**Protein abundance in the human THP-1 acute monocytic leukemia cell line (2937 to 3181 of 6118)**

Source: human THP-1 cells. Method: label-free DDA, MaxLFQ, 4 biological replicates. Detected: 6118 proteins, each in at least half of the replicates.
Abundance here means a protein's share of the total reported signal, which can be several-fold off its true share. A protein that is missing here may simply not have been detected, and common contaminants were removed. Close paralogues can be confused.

2937. TRIM24 Transcription intermediary factor 1-alpha [O15164]; 32 ppm
2938. TTF2 Transcription termination factor 2 [Q9UNY4]; 32 ppm
2939. MRPL50 Large ribosomal subunit protein mL50 [Q8N5N7]; 32 ppm
2940. TFCP2 Alpha-globin transcription factor CP2 [Q12800]; 32 ppm
2941. UBE4B Ubiquitin conjugation factor E4 B [O95155]; 32 ppm
2942. GMPR2 GMP reductase 2 [Q9P2T1]; 32 ppm
2943. MARK2 Serine/threonine-protein kinase MARK2 [Q7KZI7]; 31 ppm
2944. OARD1 ADP-ribose glycohydrolase OARD1 [Q9Y530]; 31 ppm
2945. DSG2 Desmoglein-2 [Q14126]; 31 ppm
2946. PIKFYVE 1-phosphatidylinositol 3-phosphate 5-kinase [Q9Y2I7]; 31 ppm
2947. CSNK1D Casein kinase I isoform delta [P48730]; 31 ppm
2948. CD151 CD151 antigen [P48509]; 31 ppm
2949. MLH1 DNA mismatch repair protein Mlh1 [P40692]; 31 ppm
2950. HMG20A High mobility group protein 20A [Q9NP66]; 31 ppm
2951. TUBB2B Tubulin beta-2B chain [Q9BVA1]; 31 ppm
2952. SLC25A22 Mitochondrial glutamate carrier 1 [Q9H936]; 31 ppm
2953. F5H0B0; 31 ppm
2954. CHD8 Chromodomain-helicase-DNA-binding protein 8 [Q9HCK8]; 31 ppm
2955. SRSF4 Serine/arginine-rich splicing factor 4 [Q08170]; 31 ppm
2956. NUF2 Kinetochore protein Nuf2 [Q9BZD4]; 31 ppm
2957. KRAS GTPase KRas [P01116]; 31 ppm
2958. SBDS Ribosome maturation protein SBDS [Q9Y3A5]; 31 ppm
2959. SBNO1 Protein strawberry notch homolog 1 [A3KN83]; 31 ppm
2960. NBAS NBAS subunit of NRZ tethering complex [A2RRP1]; 31 ppm
2961. SRGAP2 SLIT-ROBO Rho GTPase-activating protein 2 [O75044]; 31 ppm
2962. SPG21 Maspardin [Q9NZD8]; 31 ppm
2963. RBM19 Probable RNA-binding protein 19 [Q9Y4C8]; 31 ppm
2964. CDKN2C Cyclin-dependent kinase 4 inhibitor C [P42773]; 31 ppm
2965. IKBKB Inhibitor of nuclear factor kappa-B kinase subunit beta [O14920]; 31 ppm
2966. GALNT7 N-acetylgalactosaminyltransferase 7 [Q86SF2]; 31 ppm
2967. GNE Bifunctional UDP-N-acetylglucosamine 2-epimerase/N-acetylmannosamine kinase [Q9Y223]; 31 ppm
2968. RECQL5 ATP-dependent DNA helicase Q5 [O94762]; 31 ppm, found in 3 of 4
2969. KIF20A Kinesin-like protein KIF20A [O95235]; 31 ppm
2970. CPNE8 Copine-8 [Q86YQ8]; 31 ppm
2971. SMAD4 Mothers against decapentaplegic homolog 4 [Q13485]; 31 ppm
2972. BRCC3 Lys-63-specific deubiquitinase BRCC36 [P46736]; 31 ppm
2973. MRPL14 Large ribosomal subunit protein uL14m [Q6P1L8]; 31 ppm
2974. GOSR1 Golgi SNAP receptor complex member 1 [O95249]; 31 ppm
2975. RSBN1L Lysine-specific demethylase RSBN1L [Q6PCB5]; 31 ppm
2976. GPD1L Glycerol-3-phosphate dehydrogenase 1-like protein [Q8N335]; 31 ppm
2977. ARF5 ADP-ribosylation factor 5 [P84085]; 31 ppm
2978. GLRX5 Glutaredoxin-related protein 5, mitochondrial [Q86SX6]; 31 ppm
2979. DENR Density-regulated protein [O43583]; 31 ppm
2980. CHMP6 Charged multivesicular body protein 6 [Q96FZ7]; 31 ppm
2981. VPS45 Vacuolar protein sorting-associated protein 45 [Q9NRW7]; 31 ppm
2982. AKT1 RAC-alpha serine/threonine-protein kinase [P31749]; 31 ppm
2983. HEATR5B HEAT repeat-containing protein 5B [Q9P2D3]; 31 ppm
2984. CCNA2 Cyclin-A2 [P20248]; 30 ppm
2985. MRPL17 Large ribosomal subunit protein bL17m [Q9NRX2]; 30 ppm
2986. LAMTOR3 Ragulator complex protein LAMTOR3 [Q9UHA4]; 30 ppm
2987. HCCS Holocytochrome c-type synthase [P53701]; 30 ppm
2988. NDUFB6 NADH dehydrogenase [ubiquinone] 1 beta subcomplex subunit 6 [O95139]; 30 ppm
2989. WDR91 WD repeat-containing protein 91 [A4D1P6]; 30 ppm
2990. CPNE2 Copine-2 [Q96FN4]; 30 ppm
2991. EXOC1 Exocyst complex component 1 [Q9NV70]; 30 ppm
2992. TMED3 Transmembrane emp24 domain-containing protein 3 [Q9Y3Q3]; 30 ppm
2993. TMSB15A/TMSB15B Thymosin beta-15A [P0CG34]; 30 ppm, found in 3 of 4
2994. ATRIP ATR-interacting protein [Q8WXE1]; 30 ppm
2995. GPSM3 G-protein-signaling modulator 3 [Q9Y4H4]; 30 ppm
2996. PRKCB Protein kinase C beta type [P05771]; 30 ppm
2997. MRI1 Methylthioribose-1-phosphate isomerase [Q9BV20]; 30 ppm
2998. ZMAT2 Zinc finger matrin-type protein 2 [Q96NC0]; 30 ppm
2999. SLC7A1 High affinity cationic amino acid transporter 1 [P30825]; 30 ppm
3000. ATXN2 Ataxin-2 [Q99700]; 30 ppm
3001. SMAD3 Mothers against decapentaplegic homolog 3 [P84022]; 30 ppm
3002. CDC16 Cell division cycle protein 16 homolog [Q13042]; 30 ppm
3003. SMARCD1 SWI/SNF-related matrix-associated actin-dependent regulator of chromatin subfamily D member 1 [Q96GM5]; 30 ppm
3004. NT5C 5'(3')-deoxyribonucleotidase, cytosolic type [Q8TCD5]; 30 ppm
3005. WDR74 WD repeat-containing protein 74 [Q6RFH5]; 30 ppm
3006. BNIP1 Vesicle transport protein SEC20 [Q12981]; 30 ppm
3007. ZBTB7A Zinc finger and BTB domain-containing protein 7A [O95365]; 30 ppm
3008. HVCN1 Voltage-gated hydrogen channel 1 [Q96D96]; 30 ppm
3009. ZNG1B Zinc-regulated GTPase metalloprotein activator 1B [Q8IUF1]; 30 ppm
3010. KMT2A Histone-lysine N-methyltransferase 2A [Q03164]; 30 ppm
3011. MRPS18A Large ribosomal subunit protein mL66 [Q9NVS2]; 30 ppm
3012. CBS Cystathionine beta-synthase [P35520]; 30 ppm
3013. DNAJC19 Mitochondrial import inner membrane translocase subunit TIM14 [Q96DA6]; 30 ppm
3014. CCDC88A Girdin [Q3V6T2]; 30 ppm
3015. PLIN2 Perilipin-2 [Q99541]; 30 ppm
3016. GNPDA1 Glucosamine-6-phosphate deaminase 1 [P46926]; 30 ppm
3017. LRWD1 Leucine-rich repeat and WD repeat-containing protein 1 [Q9UFC0]; 30 ppm
3018. RASA3 Ras GTPase-activating protein 3 [Q14644]; 30 ppm
3019. CUL5 Cullin-5 [Q93034]; 30 ppm
3020. UBE3C Ubiquitin-protein ligase E3C [Q15386]; 30 ppm
3021. NELFE Negative elongation factor E [P18615]; 30 ppm
3022. CCNK Cyclin-K [O75909]; 30 ppm
3023. CTSL Procathepsin L [P07711]; 30 ppm
3024. ARID1B AT-rich interactive domain-containing protein 1B [Q8NFD5]; 30 ppm
3025. PMM2 Phosphomannomutase 2 [O15305]; 30 ppm
3026. STAU2 Double-stranded RNA-binding protein Staufen homolog 2 [Q9NUL3]; 30 ppm
3027. NDUFA12 NADH dehydrogenase [ubiquinone] 1 alpha subcomplex subunit 12 [Q9UI09]; 30 ppm
3028. DHX37 Probable ATP-dependent RNA helicase DHX37 [Q8IY37]; 30 ppm
3029. FOXJ3 Forkhead box protein J3 [Q9UPW0]; 29 ppm
3030. ITCH E3 ubiquitin-protein ligase Itchy homolog [Q96J02]; 29 ppm
3031. TACO1 Translational activator of cytochrome c oxidase 1 [Q9BSH4]; 29 ppm
3032. RNF214 RING finger protein 214 [Q8ND24]; 29 ppm
3033. GCA Grancalcin [P28676]; 29 ppm
3034. SAAL1 Protein SAAL1 [Q96ER3]; 29 ppm
3035. PPHLN1 Periphilin-1 [Q8NEY8]; 29 ppm
3036. STX12 Syntaxin-12 [Q86Y82]; 29 ppm
3037. SPI1 Transcription factor PU.1 [P17947]; 29 ppm
3038. PCYOX1 Prenylcysteine oxidase 1 [Q9UHG3]; 29 ppm
3039. ANKLE2 Ankyrin repeat and LEM domain-containing protein 2 [Q86XL3]; 29 ppm
3040. POLR2J/POLR2J2/POLR2J3 DNA-directed RNA polymerase II subunit RPB11-a [P52435]; 29 ppm
3041. ALDH5A1 Succinate-semialdehyde dehydrogenase, mitochondrial [P51649]; 29 ppm
3042. CREBBP CREB-binding protein [Q92793]; 29 ppm
3043. TAPBPL Tapasin-related protein [Q9BX59]; 29 ppm
3044. LRRC8D Volume-regulated anion channel subunit LRRC8D [Q7L1W4]; 29 ppm
3045. AURKB Aurora kinase B [Q96GD4]; 29 ppm
3046. STK24 Serine/threonine-protein kinase 24 [Q9Y6E0]; 29 ppm
3047. POLR1E DNA-directed RNA polymerase I subunit RPA49 [Q9GZS1]; 29 ppm
3048. ATG4B Cysteine protease ATG4B [Q9Y4P1]; 29 ppm
3049. NSDHL Sterol-4-alpha-carboxylate 3-dehydrogenase, decarboxylating [Q15738]; 29 ppm
3050. UBE2V2 Ubiquitin-conjugating enzyme E2 variant 2 [Q15819]; 29 ppm
3051. CWC15 Spliceosome-associated protein CWC15 homolog [Q9P013]; 29 ppm
3052. TOR1AIP2 Torsin-1A-interacting protein 2 [Q8NFQ8]; 29 ppm
3053. SAP130 Histone deacetylase complex subunit SAP130 [Q9H0E3]; 29 ppm
3054. GHDC GH3 domain-containing protein [Q8N2G8]; 29 ppm
3055. CEP43 Centrosomal protein 43 [O95684]; 29 ppm
3056. FECH Ferrochelatase, mitochondrial [P22830]; 29 ppm
3057. DOCK11 Dedicator of cytokinesis protein 11 [Q5JSL3]; 29 ppm
3058. LCLAT1 Lysocardiolipin acyltransferase 1 [Q6UWP7]; 29 ppm
3059. DUSP12 Dual specificity protein phosphatase 12 [Q9UNI6]; 29 ppm
3060. PSMG2 Proteasome assembly chaperone 2 [Q969U7]; 29 ppm
3061. SMC5 Structural maintenance of chromosomes protein 5 [Q8IY18]; 29 ppm
3062. LANCL2 LanC-like protein 2 [Q9NS86]; 29 ppm
3063. RPS27L Ribosomal protein eS27-like [Q71UM5]; 29 ppm
3064. PLEKHO2 Pleckstrin homology domain-containing family O member 2 [Q8TD55]; 29 ppm
3065. NCF4 Neutrophil cytosol factor 4 [Q15080]; 29 ppm
3066. PBK Lymphokine-activated killer T-cell-originated protein kinase [Q96KB5]; 29 ppm
3067. RTN1 Reticulon-1 [Q16799]; 29 ppm
3068. INCENP Inner centromere protein [Q9NQS7]; 28 ppm
3069. PPP4R3B Serine/threonine-protein phosphatase 4 regulatory subunit 3B [Q5MIZ7]; 28 ppm
3070. SPOUT1 28S rRNA (uridine-N(3))-methyltransferase [Q5T280]; 28 ppm
3071. TOMM7 Mitochondrial import receptor subunit TOM7 homolog [Q9P0U1]; 28 ppm
3072. ARHGAP35 Rho GTPase-activating protein 35 [Q9NRY4]; 28 ppm
3073. NDUFC2/NDUFC2-KCTD14 NADH dehydrogenase [ubiquinone] 1 subunit C2 [O95298]; 28 ppm
3074. ZNF787 Zinc finger protein 787 [Q6DD87]; 28 ppm
3075. TRIP11 Thyroid receptor-interacting protein 11 [Q15643]; 28 ppm
3076. RRP8 Ribosomal RNA-processing protein 8 [O43159]; 28 ppm
3077. ELP3 Elongator complex protein 3 [Q9H9T3]; 28 ppm
3078. ECM1 Extracellular matrix protein 1 [Q16610]; 28 ppm
3079. NOL10 Nucleolar protein 10 [Q9BSC4]; 28 ppm
3080. TIMM8B Mitochondrial import inner membrane translocase subunit Tim8 B [Q9Y5J9]; 28 ppm
3081. NDUFS8 NADH dehydrogenase [ubiquinone] iron-sulfur protein 8, mitochondrial [O00217]; 28 ppm
3082. HSBP1 Heat shock factor-binding protein 1 [O75506]; 28 ppm
3083. CISD1 CDGSH iron-sulfur domain-containing protein 1 [Q9NZ45]; 28 ppm
3084. COQ8A Atypical kinase COQ8A, mitochondrial [Q8NI60]; 28 ppm
3085. MAGEB2 Melanoma-associated antigen B2 [O15479]; 28 ppm
3086. IRAK4 Interleukin-1 receptor-associated kinase 4 [Q9NWZ3]; 28 ppm
3087. UBR1 E3 ubiquitin-protein ligase UBR1 [Q8IWV7]; 28 ppm
3088. TMEM165 Putative divalent cation/proton antiporter TMEM165 [Q9HC07]; 28 ppm
3089. RIOX1 Ribosomal oxygenase 1 [Q9H6W3]; 28 ppm
3090. SCARB1 Scavenger receptor class B member 1 [Q8WTV0]; 28 ppm
3091. LGALS8 Galectin-8 [O00214]; 28 ppm
3092. ABRAXAS2 BRISC complex subunit Abraxas 2 [Q15018]; 28 ppm
3093. C12orf57 Protein C10 [Q99622]; 28 ppm
3094. STRBP Spermatid perinuclear RNA-binding protein [Q96SI9]; 28 ppm
3095. BLM RecQ-like DNA helicase BLM [P54132]; 28 ppm
3096. SASS6 Spindle assembly abnormal protein 6 homolog [Q6UVJ0]; 28 ppm
3097. MYH14 Myosin-14 [Q7Z406]; 28 ppm, found in 3 of 4
3098. TYROBP TYRO protein tyrosine kinase-binding protein [O43914]; 28 ppm
3099. CD82 CD82 antigen [P27701]; 28 ppm
3100. PITPNA Phosphatidylinositol transfer protein alpha isoform [Q00169]; 28 ppm
3101. URB2 Unhealthy ribosome biogenesis protein 2 homolog [Q14146]; 28 ppm
3102. ASCC2 Activating signal cointegrator 1 complex subunit 2 [Q9H1I8]; 28 ppm
3103. NDUFB5 NADH dehydrogenase [ubiquinone] 1 beta subcomplex subunit 5, mitochondrial [O43674]; 28 ppm
3104. CUL4B Cullin-4B [Q13620]; 28 ppm
3105. NOL9 Polynucleotide 5'-hydroxyl-kinase NOL9 [Q5SY16]; 28 ppm
3106. SIRPB1 Signal-regulatory protein beta-1 [O00241]; 28 ppm
3107. RNF2 E3 ubiquitin-protein ligase RING2 [Q99496]; 28 ppm
3108. PSEN1 Presenilin-1 [P49768]; 28 ppm
3109. AAK1 AP2-associated protein kinase 1 [Q2M2I8]; 28 ppm
3110. FNTB Protein farnesyltransferase subunit beta [P49356]; 28 ppm
3111. CHMP2A Charged multivesicular body protein 2a [O43633]; 28 ppm
3112. TAB1 TGF-beta-activated kinase 1 and MAP3K7-binding protein 1 [Q15750]; 28 ppm
3113. MTMR6 Phosphatidylinositol-3,5-bisphosphate 3-phosphatase MTMR6 [Q9Y217]; 28 ppm
3114. IRAG2 Inositol 1,4,5-triphosphate receptor associated 2 [Q12912]; 28 ppm
3115. GLRX Glutaredoxin-1 [P35754]; 28 ppm
3116. LARP4 La-related protein 4 [Q71RC2]; 28 ppm
3117. COG1 Conserved oligomeric Golgi complex subunit 1 [Q8WTW3]; 28 ppm
3118. VIPAS39 Spermatogenesis-defective protein 39 homolog [Q9H9C1]; 28 ppm
3119. PLK1 Serine/threonine-protein kinase PLK1 [P53350]; 28 ppm
3120. DNAJA4 DnaJ homolog subfamily A member 4 [Q8WW22]; 28 ppm
3121. GABPB1 GA-binding protein subunit beta-1 [Q06547]; 28 ppm
3122. ASF1A Histone chaperone ASF1A [Q9Y294]; 28 ppm
3123. EMSY BRCA2-interacting transcriptional repressor EMSY [Q7Z589]; 28 ppm
3124. BRD8 Bromodomain-containing protein 8 [Q9H0E9]; 28 ppm
3125. CDK9 Cyclin-dependent kinase 9 [P50750]; 28 ppm
3126. ABHD16A Phosphatidylserine lipase ABHD16A [O95870]; 28 ppm
3127. NEK7 Serine/threonine-protein kinase Nek7 [Q8TDX7]; 28 ppm
3128. ORC4 Origin recognition complex subunit 4 [O43929]; 28 ppm
3129. LNPK Endoplasmic reticulum junction formation protein lunapark [Q9C0E8]; 28 ppm
3130. CHTF18 Chromosome transmission fidelity protein 18 homolog [Q8WVB6]; 28 ppm
3131. NSD2 Histone-lysine N-methyltransferase NSD2 [O96028]; 28 ppm
3132. CPVL Probable serine carboxypeptidase CPVL [Q9H3G5]; 27 ppm
3133. ICAM3 Intercellular adhesion molecule 3 [P32942]; 27 ppm
3134. MRPS18B Small ribosomal subunit protein mS40 [Q9Y676]; 27 ppm
3135. PELO Protein pelota homolog [Q9BRX2]; 27 ppm
3136. EED Polycomb protein EED [O75530]; 27 ppm
3137. TNFAIP2 Tumor necrosis factor alpha-induced protein 2 [Q03169]; 27 ppm
3138. BCAT2 Branched-chain-amino-acid aminotransferase, mitochondrial [O15382]; 27 ppm
3139. STRN4 Striatin-4 [Q9NRL3]; 27 ppm
3140. PTDSS1 Phosphatidylserine synthase 1 [P48651]; 27 ppm
3141. DIAPH2 Protein diaphanous homolog 2 [O60879]; 27 ppm
3142. TMEM205 Transmembrane protein 205 [Q6UW68]; 27 ppm
3143. CEP131 Centrosomal protein of 131 kDa [Q9UPN4]; 27 ppm
3144. EPB41 Protein 4.1 [P11171]; 27 ppm
3145. HLTF Helicase-like transcription factor [Q14527]; 27 ppm
3146. LGALS3BP Galectin-3-binding protein [Q08380]; 27 ppm
3147. KIF23 Kinesin-like protein KIF23 [Q02241]; 27 ppm
3148. CPSF4 Cleavage and polyadenylation specificity factor subunit 4 [O95639]; 27 ppm
3149. PHF6 PHD finger protein 6 [Q8IWS0]; 27 ppm
3150. CELF1 CUGBP Elav-like family member 1 [Q92879]; 27 ppm
3151. NOP9 Nucleolar protein 9 [Q86U38]; 27 ppm
3152. SHQ1 Protein SHQ1 homolog [Q6PI26]; 27 ppm
3153. KGD4 Alpha-ketoglutarate dehydrogenase component 4 [P82909]; 27 ppm
3154. FAM136A Protein FAM136A [Q96C01]; 27 ppm
3155. GALNS N-acetylgalactosamine-6-sulfatase [P34059]; 27 ppm
3156. MRPL3 Large ribosomal subunit protein uL3m [P09001]; 27 ppm
3157. PSMF1 Proteasome inhibitor PI31 subunit [Q92530]; 27 ppm
3158. NUBP1 Cytosolic Fe-S cluster assembly factor NUBP1 [P53384]; 27 ppm
3159. IMP4 U3 small nucleolar ribonucleoprotein protein IMP4 [Q96G21]; 27 ppm
3160. MGMT Methylated-DNA--protein-cysteine methyltransferase [P16455]; 27 ppm
3161. NT5DC1 5'-nucleotidase domain-containing protein 1 [Q5TFE4]; 27 ppm
3162. GNL3L Guanine nucleotide-binding protein-like 3-like protein [Q9NVN8]; 27 ppm
3163. F11R Junctional adhesion molecule A [Q9Y624]; 27 ppm
3164. ETFDH Electron transfer flavoprotein-ubiquinone oxidoreductase, mitochondrial [Q16134]; 27 ppm
3165. ANAPC5 Anaphase-promoting complex subunit 5 [Q9UJX4]; 27 ppm
3166. ERCC5 DNA excision repair protein ERCC-5 [P28715]; 27 ppm
3167. IRGQ Immunity-related GTPase family Q protein [Q8WZA9]; 27 ppm
3168. SEC24B Protein transport protein Sec24B [O95487]; 27 ppm
3169. IRS2 Insulin receptor substrate 2 [Q9Y4H2]; 27 ppm
3170. ACSS2 Acetyl-coenzyme A synthetase, cytoplasmic [Q9NR19]; 27 ppm
3171. FXR2 RNA-binding protein FXR2 [P51116]; 27 ppm
3172. SRP19 Signal recognition particle 19 kDa protein [P09132]; 27 ppm
3173. VKORC1L1 Vitamin K epoxide reductase complex subunit 1-like protein 1 [Q8N0U8]; 27 ppm
3174. GTF3C3 General transcription factor 3C polypeptide 3 [Q9Y5Q9]; 27 ppm
3175. CARM1 Histone-arginine methyltransferase CARM1 [Q86X55]; 27 ppm
3176. NTPCR Cancer-related nucleoside-triphosphatase [Q9BSD7]; 27 ppm
3177. NFKB2 Nuclear factor NF-kappa-B p100 subunit [Q00653]; 27 ppm
3178. RCC1L RCC1-like G exchanging factor-like protein [Q96I51]; 27 ppm
3179. SCO2 Protein SCO2 homolog, mitochondrial [O43819]; 27 ppm
3180. AGA N(4)-(beta-N-acetylglucosaminyl)-L-asparaginase [P20933]; 27 ppm
3181. MAN2A1 Alpha-mannosidase 2 [Q16706]; 27 ppm